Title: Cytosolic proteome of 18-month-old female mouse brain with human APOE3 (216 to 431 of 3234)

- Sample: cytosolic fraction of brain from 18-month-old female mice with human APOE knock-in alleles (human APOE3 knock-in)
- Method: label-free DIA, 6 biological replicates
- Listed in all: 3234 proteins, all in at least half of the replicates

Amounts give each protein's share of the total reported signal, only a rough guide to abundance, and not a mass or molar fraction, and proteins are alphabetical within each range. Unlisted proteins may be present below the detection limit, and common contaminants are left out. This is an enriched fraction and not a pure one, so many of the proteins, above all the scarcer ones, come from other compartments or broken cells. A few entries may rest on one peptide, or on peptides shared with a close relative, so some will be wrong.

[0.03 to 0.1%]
Acaa2; Acat1; Acat2; Acly; Aco1; Acp1; Actr1a; Actr1b; Actr2; Actr3b; Adss1; Akr1a1; Akr1b1; Akr1e2; Ank2; Anxa5; Ap1b1; Ap2a1; Arf5; Arpc2; Arpc3; Arrb1; Asrgl1; Atp5f1a; Atp5f1b.
Atp6v0a1; Atp6v1c1; Basp1; Bcan; Bin1; Cab39; Cadps; Cadps2; Calr; Cap1; Cbr1; Cct2; Cct4; Cct6a; Cct8; Cdk5; Ckm; Ckmt1; Cmpk1; Cnp; Coro1a; Cotl1; Csrp1; Ctsd; Cycs.
Cyfip2; Dctn2; Ddah1; Ddx39b; Dlat; Dld; Dlst; Dnm2; Dpysl4; Dpysl5; Dync1li1; Eef1b; Eef1d; Eef1g; Efhd2; Epb41l1; Epb41l3; Epm2aip1; Eprs1; Esd; Etfb; Fabp3; Fasn; Fau; Fh.
Fkbp2; Fth1; Gars1; Gatd3; Get3; Glod4; Glrx; Glrx3; Gnb1; Gpd1; Gpd1l; Grhpr; Gss; Gsto1; H2bc7; H4c1; Hadh; Hagh; Hapln2; Hdhd2; Hnrnpa2b1; Hnrnpk; Hprt1; Hsp90b1; Hspa12a.
Hspa4l; Hspa5; Hspa9; Idh1; Idh2; Khsrp; Kpnb1; Lasp1; Lgalsl; Mal2; Map1b; Map1lc3b; Map2k1; Mapk1; Mat2b; Mif; Mink1; Myo5a; Napb; Ncam1; Ncl; Necap1; Nsfl1c; Nt5c; Nudt3.
Ogdh; Ola1; Omg; Omp; Pabpc1; Pacsin1; Pafah1b3; Pcbp1; Pde1b; Pdha1; Pdhb; Pdia3; Pdia6; Pea15; Pfkl; Pgm1; Pgm2l1; Pgp; Phf24; Pip4k2b; Plp1; Ppa1; Ppib; Ppid; Ppme1.
Ppp1ca; Ppp3cb; Ppp3r1; Prdx3; Psat1; Psma1; Psma7; Psmb1; Ptpa; Ptprz1; Pygm; Rab11b; Rab14; Rab1a; Rab37; Rab5c; Rab6a; Rab6b; Ran; Rap1gds1; Rpl13; Rpl14; Rpl18; Rpl22; Rpl23.
Rpl4; Rpl6; Rpl7; Rplp1; Rps13; Rps15a; Rps16; Rps18; Rps25; Rps28; Rps9; Rpsa; Rtn1; Rtn4; Rufy3; Sar1a; Scrn1; Selenbp1; Septin5; Septin6; Serpinb1a; Sirt2; Sptbn1; Srm; St13.
Stx1b; Sucla2; Suclg1; Tln1; Tln2; Tnr; Tollip; Tst; Tubb2b; Ube2l3; Ube2v2; Usp14; Vamp2; Vat1l; Vcan; Vps35.